Title: Uhrf1, E3 ubiquitin-protein ligase UHRF1, Mus musculus [Q8VDF2] (entries 1 to 154 of 309)

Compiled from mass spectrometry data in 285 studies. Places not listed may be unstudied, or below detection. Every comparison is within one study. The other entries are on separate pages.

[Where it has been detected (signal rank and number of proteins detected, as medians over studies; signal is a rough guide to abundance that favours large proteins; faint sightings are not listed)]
  late 2-cell embryo: #14 of 5200 (2 studies, 10 to 19)
  germinal vesicle oocytes: #12 of 3800 (2 studies, 11 to 14)
  2-cell embryo: #10 of 1800 (2 studies, 9 to 11)
  late 1-cell embryo: #18 of 5200 (2 studies, 11 to 24)
  8-cell embryo: #11 of 1900 (4 studies, 9 to 16)
  4-cell embryo: #12 of 1700 (4 studies, 9 to 13)
  1-cell embryo: #13 of 2000 (2 studies, 12 to 14)
  morula: #14 of 2400 (4 studies, 9 to 280)
  metaphase II oocytes: #12 of 1600 (1 study)
  MII oocytes: #19 of 3800 (4 studies, 12 to 27)
  full-grown oocytes: #20 of 3200 (2 studies, 13 to 27)
  oocytes: #22 of 2000 (9 studies, middle half 14 to 26)
  mini-oocytes: #50 of 6000 (1 study)
  oocytes and preimplantation embryos: #37 of 2600 (1 study)
  blastocyst: #45 of 3100 (4 studies, 32 to 570)
  activated CD4+ T cells: #180 of 4600 (2 studies, 170 to 200)
  embryo: #230 of 5400 (2 studies, 15 to 440)
  retinal progenitor cells: #260 of 4700 (1 study)
  E0771 cells: #320 of 6000 (1 study)
  blood progenitor cells: #480 of 8300 (1 study)
  posterior presomitic mesoderm: #460 of 7400 (1 study)
  head: #410 of 5800 (1 study)
  anterior presomitic mesoderm: #500 of 7500 (1 study)
  pre-B cells: #340 of 3100 (1 study)
  bone marrow pro/pre-B cells: #390 of 4200 (1 study)
  B cells: #540 of 7500 (1 study)
  J774A.1 cells: #480 of 5900 (1 study)
  somites: #590 of 7500 (1 study)
  Th2 cells: #630 of 7200 (2 studies, 590 to 660)
  spermatogonia: #620 of 5900 (2 studies, 270 to 960)
  CLU177 cells: #520 of 4100 (1 study)
  induced regulatory T cells: #570 of 3800 (1 study)
  lymph node T cells: #820 of 7000 (1 study)
  cytotoxic T cells: #800 of 6600 (5 studies, 640 to 1000)
  T-cell blasts: #640 of 4100 (1 study)
  Hepa 1-6 cells: #890 of 7800 (1 study)
  pluripotent stem cells: #870 of 7000 (1 study)
  Ba/F3 cells: #770 of 4900 (3 studies, 510 to 920)
  MutuDC cells: #890 of 6400 (1 study)
  NSC-34 cells: #900 of 6300 (1 study)
  AML cells: #870 of 5600 (1 study)
  T cells: #970 of 6800 (2 studies, 430 to 1500)
  lung tumor: #790 of 4400 (1 study)
  B16-F10 cells: #1000 of 7400 (1 study)
  muscle satellite cells: #640 of 2700 (1 study)
  activated splenocytes: #880 of 5000 (1 study)
  Neuro-2a cells: #920 of 5200 (4 studies, 580 to 1500)
  ML-1 cells: #1100 of 7000 (1 study)
  preCFU-E bone marrow progenitors: #860 of 4400 (1 study)
  MEF cells: #940 of 5100 (1 study)
  immortalized macrophages: #930 of 4900 (1 study)
  embryo head: #1200 of 7400 (1 study)
  neocortex: #980 of 5100 (1 study)
  thymus: #1300 of 7900 (2 studies, 1200 to 1400)
  BV-2 cells: #1200 of 6200 (3 studies, 990 to 3800)
  γδT17 cells: #1200 of 6100 (1 study)
  CD8+ T cells: #1200 of 6700 (13 studies, middle half 770 to 1600)
  Hoxb8-FL cells: #790 of 2600 (1 study)
  Hoxb8 progenitor cells: #1100 of 4800 (1 study)
  lineage-negative bone marrow cells: #980 of 4000 (1 study)
  BMA3.1A7 cells: #1200 of 5500 (1 study)
  CD4+ T cells: #1300 of 7100 (6 studies, 880 to 3900)
  femur: #1300 of 6200 (1 study)
  embryonic stem cells: #1200 of 5000 (23 studies, middle half 740 to 1700)
  ovary: #1400 of 6900 (2 studies, 900 to 2000)
  Th17 cells: #1300 of 6000 (1 study)
  pelvis: #1400 of 6100 (1 study)
  primary myoblasts: #1300 of 5000 (2 studies)
  forearm bone: #1500 of 6400 (1 study)
  N9 microglia: #1500 of 6300 (1 study)
  gastruloids: #1400 of 5000 (1 study)
  fibroblasts: #1600 of 6400 (2 studies, 670 to 2500)
  MH22a cells: #1600 of 6300 (1 study)
  LSK hematopoietic stem and progenitor cells: #780 of 1500 (1 study)
  pancreatic epithelial cells: #1500 of 5400 (1 study)
  testis: #2000 of 8900 (2 studies, 1000 to 2900)
  colon epithelium (Mus musculus with Citrobacter rodentium): #1700 of 6300 (1 study)
  leukemia stem cells: #1600 of 6100 (2 studies, 1400 to 1900)
  bone marrow inflammatory monocytes: #1700 of 6700 (1 study)
  NIH-3T3 cells: #1700 of 6200 (4 studies, 1200 to 2500)
  activated B cells: #1900 of 7800 (2 studies, 600 to 3200)
  tail tendon: #1000 of 2300 (1 study)
  neural stem cells: #1400 of 4000 (3 studies, 1200 to 1600)
  preMegE bone marrow progenitors: #1400 of 4200 (1 study)
  lung adenocarcinoma cells: #1600 of 5500 (1 study)
  fetal liver HSPCs: #1300 of 3800 (1 study)
  intestinal crypts: #1400 of 4100 (1 study)
  spinal cord neural stem cells: #1600 of 5400 (1 study)
  pancreatic cancer organoids: #1600 of 5100 (1 study)
  CGR8 cells: #1800 of 6000 (1 study)
  bone marrow: #1500 of 4400 (4 studies, 830 to 3700)
  lung tumor-derived cells: #990 of 1800 (1 study)
  embryonic fibroblasts: #1900 of 6400 (19 studies, middle half 1300 to 3100)
  spermatocytes: #2000 of 7000 (1 study)
  bone marrow-derived macrophages: #1900 of 6100 (5 studies, 990 to 2900)
  muscle stem cells: #2000 of 6900 (1 study)
  spleen: #2300 of 8100 (7 studies, 870 to 4300)
  calvaria: #1700 of 4600 (1 study)
  GT1-7 cells: #1700 of 4200 (1 study)
  neuroblastoma tumor: #2300 of 8200 (2 studies, 2200 to 2400)
  hematopoietic progenitor cells: #2100 of 6600 (1 study)
  Pfa1 embryonic fibroblasts: #1400 of 2800 (1 study)
  Pfa1 cells: #1700 of 4100 (1 study)
  IMG microglial cells: #2300 of 7700 (2 studies, 2100 to 2500)
  LLC cells: #2000 of 5500 (1 study)
  bone marrow monocytes: #1700 of 4100 (1 study)
  kidney medullary cells: #1800 of 4200 (1 study)
  RAW264.7 cells: #2000 of 5500 (2 studies, 1800 to 2300)
  intestinal organoids: #1800 of 4600 (3 studies, 970 to 2100)
  immortalized bone marrow-derived macrophages: #1900 of 4300 (4 studies, 800 to 2300)
  small cell lung cancer cells: #2200 of 5700 (1 study)
  round spermatids: #2500 of 7000 (1 study)
  AML12 cells: #2200 of 5600 (2 studies, 1900 to 2500)
  colon epithelial cells: #2500 of 6800 (3 studies, 2100 to 4200)
  mIMCD-3 cells: #2200 of 5100 (2 studies, 920 to 3500)
  spinal cord stem cell cultures: #2800 of 7700 (1 study)
  RAW264.7 cells (Mus musculus with Streptococcus suis): #1700 of 2800 (1 study)
  macrophages: #2400 of 5500 (2 studies, 2200 to 2500)
  pancreatic cancer cells: #2900 of 7100 (1 study)
  C2C12 cells: #2800 of 6100 (2 studies, 2200 to 3300)
  colon (Mus musculus with Citrobacter rodentium): #2400 of 4700 (1 study)
  Y1 cells: #2100 of 3400 (1 study)
  bEnd.3 cells: #3000 of 5600 (1 study)
  cortical astrocytes: #3300 of 6500 (1 study)
  cortical neurons: #3000 of 5200 (2 studies, 2800 to 3200)
  cortical neurons (Mus musculus with West Nile virus): #3000 of 4800 (1 study)
  small intestine: #3100 of 5200 (1 study)
  mast cells: #3500 of 6600 (1 study)
  hepatoma cells: #4100 of 8600 (1 study)
  iKras PDAC cells: #3200 of 5100 (1 study)
  Hoxb8-derived macrophages: #3300 of 5100 (2 studies, 2500 to 4000)
  liver: #3700 of 6600 (6 studies, 890 to 4300)
  intestinal epithelial cells: #4000 of 7300 (1 study)
  small intestine epithelium: #3300 of 4900 (1 study)
  cardiac outflow tract: #3800 of 6200 (1 study)
  colon: #4500 of 8800 (3 studies, 4300 to 5300)
  MIN6 cells: #3700 of 5600 (2 studies, 1900 to 5500)
  tenocytes: #4300 of 6200 (1 study)
  intestine: #5200 of 7800 (2 studies, 4900 to 5400)
  spinal cord macrophages: #5600 of 8400 (1 study)

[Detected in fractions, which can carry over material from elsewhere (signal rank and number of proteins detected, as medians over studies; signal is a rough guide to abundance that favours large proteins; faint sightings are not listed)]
  embryonic stem cells, mitotic chromosomes: #81 of 3100 (1 study)
  embryonic fibroblasts, chromatin gradient fraction 4: #94 of 1900 (1 study)
  pluripotent stem cells, chromatin: #200 of 5600 (1 study)
  embryonic fibroblasts, chromatin gradient fraction 5: #72 of 570 (1 study)
  C2C12 cells, nucleus: #300 of 5800 (1 study)
  embryonic fibroblasts, chromatin gradient fraction 3: #130 of 990 (1 study)
  embryonic stem cells, chromatin: #250 of 3400 (6 studies, 120 to 440)
  epiblast stem cells, chromatin: #280 of 4000 (1 study)
  embryonic stem cells, nucleus: #400 of 4900 (2 studies, 170 to 640)
  early differentiated embryonic stem cells, chromatin: #450 of 4200 (1 study)
  embryonic stem cells, nuclear extract: #650 of 3200 (2 studies, 610 to 690)
  stem cells, chromatin: #960 of 4600 (1 study)
  pancreas, soluble fraction: #940 of 4000 (1 study)

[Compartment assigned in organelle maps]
  nucleus, including nuclear pore complex: cortical neurons